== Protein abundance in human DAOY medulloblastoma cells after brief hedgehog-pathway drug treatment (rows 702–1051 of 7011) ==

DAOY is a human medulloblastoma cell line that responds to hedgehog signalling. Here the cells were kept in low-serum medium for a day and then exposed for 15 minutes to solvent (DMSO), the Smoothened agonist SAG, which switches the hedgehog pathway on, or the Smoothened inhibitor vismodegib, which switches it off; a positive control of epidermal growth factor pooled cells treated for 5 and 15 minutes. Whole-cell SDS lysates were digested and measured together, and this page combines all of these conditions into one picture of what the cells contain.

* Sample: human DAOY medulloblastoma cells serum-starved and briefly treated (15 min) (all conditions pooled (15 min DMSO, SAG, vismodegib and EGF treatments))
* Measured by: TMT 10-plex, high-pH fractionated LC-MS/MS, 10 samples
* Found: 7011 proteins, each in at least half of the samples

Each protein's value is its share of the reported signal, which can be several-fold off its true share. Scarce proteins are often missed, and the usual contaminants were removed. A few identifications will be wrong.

* RRP12 [310 ppm]
* RAB1A [310 ppm]
* PSPH [310 ppm]
* NUDT3 [310 ppm]
* SNRPA [300 ppm]
* PSMD14 [300 ppm]
* ARF5 [300 ppm]
* CNDP2 [300 ppm]
* SNW1 [300 ppm]
* EIF4G1 [300 ppm]
* DPP3 [300 ppm]
* RPL22 [300 ppm]
* PPIL1 [300 ppm]
* SUGT1 [300 ppm]
* NUP98 [300 ppm]
* NDUFS3 [300 ppm]
* COX4I1 [300 ppm]
* RANBP2 [300 ppm]
* EIF3G [300 ppm]
* DNM2 [300 ppm]
* CTNND1 [300 ppm]
* LGALS3BP [300 ppm]
* MAGED2 [300 ppm]
* DDX46 [300 ppm]
* SRRM2 [300 ppm]
* GTF2I [300 ppm]
* NSF [300 ppm]
* TRIR [300 ppm]
* PTRHD1 [300 ppm]
* COX6B1 [300 ppm]
* HNRNPH1 [300 ppm]
* PPM1G [300 ppm]
* LRRC47 [300 ppm]
* PSMA6 [300 ppm]
* SERPINB6 [300 ppm]
* SEC62 [300 ppm]
* PFDN2 [300 ppm]
* RBM39 [300 ppm]
* TSN [290 ppm]
* DDX42 [290 ppm]
* TCERG1 [290 ppm]
* ACADM [290 ppm]
* MRC2 [290 ppm]
* NCAPH [290 ppm]
* ASS1 [290 ppm]
* SSR3 [290 ppm]
* CHD4 [290 ppm]
* ARF3 [290 ppm]
* THUMPD1 [290 ppm]
* PFAS [290 ppm]
* NCAPG [290 ppm]
* FHL1 [290 ppm]
* CSNK2B [290 ppm]
* CYC1 [290 ppm]
* FKBP1A [290 ppm]
* AP1G1 [290 ppm]
* SF1 [290 ppm]
* STX7 [290 ppm]
* GGCT [290 ppm]
* TIMM50 [290 ppm]
* SFXN1 [290 ppm]
* USO1 [290 ppm]
* RPA1 [290 ppm]
* STAT1 [290 ppm]
* EIF2AK2 [290 ppm]
* PLOD3 [290 ppm]
* AKR7A2 [290 ppm]
* DNAJB11 [290 ppm]
* DDX21 [290 ppm]
* ARCN1 [290 ppm]
* PSMB1 [280 ppm]
* NOP58 [280 ppm]
* EEF1E1 [280 ppm]
* RPL36 [280 ppm]
* YWHAH [280 ppm]
* GRPEL1 [280 ppm]
* PABPN1 [280 ppm]
* ZFR [280 ppm]
* NAE1 [280 ppm]
* GSS [280 ppm]
* RAB7A [280 ppm]
* TBCA [280 ppm]
* PLXNB2 [280 ppm]
* AKAP12 [280 ppm]
* SDHB [280 ppm]
* SF3B6 [280 ppm]
* CHMP5 [280 ppm]
* AP1B1 [280 ppm]
* GCDH [280 ppm]
* ERLIN2 [280 ppm]
* MPHOSPH10 [280 ppm]
* SUB1 [280 ppm]
* DYNLL2 [280 ppm]
* EZHIP [280 ppm]
* PPID [280 ppm]
* RPRD1B [280 ppm]
* SLC25A5 [280 ppm]
* FIS1 [280 ppm]
* SART1 [280 ppm]
* NAA15 [270 ppm]
* ACTR3 [270 ppm]
* BTF3 [270 ppm]
* CTSZ [270 ppm]
* ATP5MG [270 ppm]
* AIFM1 [270 ppm]
* PTMS [270 ppm]
* PSMB7 [270 ppm]
* G3BP2 [270 ppm]
* BLMH [270 ppm]
* CCDC124 [270 ppm]
* PRDX3 [270 ppm]
* PACSIN2 [270 ppm]
* OGDH [270 ppm]
* AASS [270 ppm]
* EIF2A [270 ppm]
* DAZAP1 [270 ppm]
* GPS1 [270 ppm]
* SNRPD3 [270 ppm]
* PNPT1 [270 ppm]
* QKI [270 ppm]
* MTA2 [270 ppm]
* TMEM109 [270 ppm]
* HSD17B4 [270 ppm]
* UBXN4 [270 ppm]
* TFAM [270 ppm]
* ATP2A2 [270 ppm]
* WDR43 [270 ppm]
* PSMD8 [270 ppm]
* SON [270 ppm]
* PFDN4 [270 ppm]
* QARS1 [270 ppm]
* AIMP1 [270 ppm]
* OLA1 [270 ppm]
* CHMP4B [270 ppm]
* BOD1L1 [270 ppm]
* NIBAN2 [270 ppm]
* UTP14A [270 ppm]
* UFC1 [270 ppm]
* TWF1 [260 ppm]
* NDUFC2 [260 ppm]
* CMPK1 [260 ppm]
* PSAP [260 ppm]
* FKBP2 [260 ppm]
* ATP5F1D [260 ppm]
* RPL36A [260 ppm]
* TMOD3 [260 ppm]
* MARS1 [260 ppm]
* PNN [260 ppm]
* RBM14 [260 ppm]
* BRIX1 [260 ppm]
* SGTA [260 ppm]
* GBP1 [260 ppm]
* PAFAH1B3 [260 ppm]
* OARD1 [260 ppm]
* PGM2 [260 ppm]
* CBX1 [260 ppm]
* PURA [260 ppm]
* SLC25A11 [260 ppm]
* EHD4 [260 ppm]
* RAD50 [260 ppm]
* SBDS [260 ppm]
* COLGALT1 [260 ppm]
* PRKCA [260 ppm]
* SMC3 [260 ppm]
* CD44 [260 ppm]
* CFL2 [260 ppm]
* ACTL6A [260 ppm]
* EIF3H [260 ppm]
* ARHGDIB [260 ppm]
* HP1BP3 [260 ppm]
* DBNL [260 ppm]
* PRMT1 [260 ppm]
* PSMD3 [260 ppm]
* KIF7 [260 ppm]
* CNPY2 [250 ppm]
* COPS2 [250 ppm]
* CLTB [250 ppm]
* MRPS26 [250 ppm]
* PSMD4 [250 ppm]
* SUCLA2 [250 ppm]
* TP53BP1 [250 ppm]
* CD109 [250 ppm]
* NMT1 [250 ppm]
* CBR1 [250 ppm]
* BLVRA [250 ppm]
* NUP153 [250 ppm]
* CPT1A [250 ppm]
* MFAP1 [250 ppm]
* PYGB [250 ppm]
* SAE1 [250 ppm]
* ATP1B3 [250 ppm]
* ZMAT2 [250 ppm]
* VAT1 [250 ppm]
* EIF3J [250 ppm]
* SCFD1 [250 ppm]
* OXCT1 [250 ppm]
* PFDN5 [250 ppm]
* ARHGEF1 [250 ppm]
* CKB [250 ppm]
* MIA3 [250 ppm]
* MACROD1 [250 ppm]
* S100A13 [250 ppm]
* UQCRC1 [250 ppm]
* UBE2I [250 ppm]
* SNRPA1 [250 ppm]
* NCAPD2 [250 ppm]
* CCN1 [250 ppm]
* PCYT1A [250 ppm]
* KPNA2 [250 ppm]
* AP2B1 [250 ppm]
* PGAM1 [250 ppm]
* SPTBN1 [250 ppm]
* SMARCC1 [250 ppm]
* SUMO2 [250 ppm]
* ACP1 [250 ppm]
* BZW2 [250 ppm]
* NUDT5 [250 ppm]
* ARF4 [250 ppm]
* LRPAP1 [250 ppm]
* MOGS [250 ppm]
* NDUFS2 [250 ppm]
* HMGA2 [250 ppm]
* PPP1R12A [250 ppm]
* PAFAH1B1 [240 ppm]
* RO60 [240 ppm]
* SORD [240 ppm]
* NOVA2 [240 ppm]
* PLS3 [240 ppm]
* CIRBP [240 ppm]
* HM13 [240 ppm]
* SMU1 [240 ppm]
* PSMB5 [240 ppm]
* NDUFB7 [240 ppm]
* PCNP [240 ppm]
* ADI1 [240 ppm]
* SH3BGRL [240 ppm]
* LAMB1 [240 ppm]
* LANCL2 [240 ppm]
* MTA1 [240 ppm]
* SNAPC1 [240 ppm]
* AMPD2 [240 ppm]
* PGM2L1 [240 ppm]
* HCFC1 [240 ppm]
* ARL6IP5 [240 ppm]
* BUB3 [240 ppm]
* CUL1 [240 ppm]
* NT5E [240 ppm]
* WTAP [240 ppm]
* DIABLO [240 ppm]
* PGLS [240 ppm]
* NPC2 [240 ppm]
* MOV10 [240 ppm]
* PRPF4 [240 ppm]
* RBP1 [240 ppm]
* LSM4 [240 ppm]
* RAE1 [240 ppm]
* IMPDH2 [240 ppm]
* SLC25A6 [240 ppm]
* UBLCP1 [240 ppm]
* PITPNA [240 ppm]
* VASP [240 ppm]
* BROX [240 ppm]
* LSAMP [240 ppm]
* CCAR2 [240 ppm]
* TIPRL [240 ppm]
* CTNNB1 [240 ppm]
* GPD2 [230 ppm]
* RBBP7 [230 ppm]
* REEP5 [230 ppm]
* SREK1 [230 ppm]
* SEC31A [230 ppm]
* UFD1 [230 ppm]
* CHMP2A [230 ppm]
* LETM1 [230 ppm]
* PRRC2C [230 ppm]
* FTSJ3 [230 ppm]
* SUCLG1 [230 ppm]
* MRE11 [230 ppm]
* SNX9 [230 ppm]
* NUP93 [230 ppm]
* GSTK1 [230 ppm]
* AK1 [230 ppm]
* GNL1 [230 ppm]
* PPP5C [230 ppm]
* SARS1 [230 ppm]
* SUCLG2 [230 ppm]
* CT47A1 [230 ppm]
* THYN1 [230 ppm]
* CZIB [230 ppm]
* FLOT1 [230 ppm]
* SNX2 [230 ppm]
* PSMB4 [230 ppm]
* HDAC1 [230 ppm]
* ATXN10 [230 ppm]
* UBE2V1 [230 ppm]
* DNM1 [230 ppm]
* KIF5B [230 ppm]
* HTRA1 [230 ppm]
* NDUFB4 [230 ppm]
* NNMT [230 ppm]
* SH3GLB1 [230 ppm]
* WASL [230 ppm]
* PTK7 [230 ppm]
* HNRNPF [230 ppm]
* KRR1 [220 ppm]
* PRPF31 [220 ppm]
* PCBP2 [220 ppm]
* DDX27 [220 ppm]
* GGH [220 ppm]
* NCKAP1 [220 ppm]
* THOP1 [220 ppm]
* SURF4 [220 ppm]
* BZW1 [220 ppm]
* PDHA1 [220 ppm]
* VAPB [220 ppm]
* RNMT [220 ppm]
* SEC24C [220 ppm]
* IK [220 ppm]
* UGGT1 [220 ppm]
* PFKP [220 ppm]
* PRPF40A [220 ppm]
* PPIF [220 ppm]
* MYO6 [220 ppm]
* IPO7 [220 ppm]
* ACAT1 [220 ppm]
* LSM6 [220 ppm]
* RAC1 [220 ppm]
* PITRM1 [220 ppm]
* LARP1 [220 ppm]
* NUP214 [220 ppm]
* ARPP19 [220 ppm]
* DDX39B [220 ppm]
* EIF5 [220 ppm]
* UAP1 [220 ppm]
* TOR1AIP1 [220 ppm]
* EDF1 [220 ppm]
* TST [220 ppm]
* MYL9 [220 ppm]
* OCIAD2 [220 ppm]
* PGRMC2 [220 ppm]
* SH3GL1 [220 ppm]
* NANS [220 ppm]
* EBNA1BP2 [220 ppm]
* PPP1CB [220 ppm]
* NCAM1 [220 ppm]
* SRI [220 ppm]
* PSAT1 [220 ppm]
* TOP1 [220 ppm]
* HLA-A [220 ppm]
* RER1 [220 ppm]